## Danio rerio mrpl57 – Large ribosomal subunit protein mL63

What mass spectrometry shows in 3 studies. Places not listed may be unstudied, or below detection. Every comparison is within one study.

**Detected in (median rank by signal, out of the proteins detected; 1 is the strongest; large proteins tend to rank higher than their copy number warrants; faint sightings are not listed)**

ventricle	rank 2600 of 5000 (1 study)
larval trunk	rank 3500 of 5700 (1 study)
liver	rank 3600 of 5200 (1 study)